# NSF – Vesicle-fusing ATPase, Bos taurus

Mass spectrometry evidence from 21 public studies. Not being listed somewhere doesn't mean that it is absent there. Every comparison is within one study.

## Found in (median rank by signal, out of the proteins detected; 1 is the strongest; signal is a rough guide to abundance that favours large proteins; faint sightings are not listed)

* cerebral cortex — no. 38 of 1200 (1 study)
* 8-12 cell embryo — no. 59 of 1600 (1 study)
* embryo — no. 62 of 1700 (1 study)
* arcuate nucleus — no. 130 of 4300 (1 study)
* 4-6 cell embryo — no. 100 of 1600 (1 study)
* anterior pituitary — no. 180 of 3800 (1 study)
* oocytes — no. 98 of 700 (2 studies, 26 to 170)
* blastocyst — no. 220 of 2200 (2 studies, 120 to 330)
* kidney — no. 520 of 5200 (1 study)
* vitreous humor — no. 320 of 1200 (1 study)
* sperm — no. 830 of 1700 (3 studies, 800 to 1100)
* testis — no. 1400 of 4400 (1 study)
* rumen epithelium — no. 1100 of 3000 (1 study)
* granulosa cells — no. 1600 of 4100 (1 study)
* myoblasts — no. 1800 of 4800 (1 study)
* submandibular gland — no. 1700 of 3100 (1 study)
* MDBK cells — no. 1900 of 3100 (1 study)
* MDBK cells (Bos taurus with Caprine alphaherpesvirus 1) — no. 1900 of 3100 (1 study)

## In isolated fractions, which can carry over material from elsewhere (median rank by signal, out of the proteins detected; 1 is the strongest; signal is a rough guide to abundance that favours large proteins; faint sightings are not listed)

* vitreous humor, extracellular vesicles — no. 66 of 970 (1 study)
* rod outer segments, membranes — no. 150 of 2900 (1 study)
* seminal plasma, extracellular vesicles — no. 220 of 1800 (1 study)

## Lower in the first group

* pregnancy month >7 vs month 1-2 [corpus luteum of German Fleckvieh dairy cows]: 2.2-fold (n=8)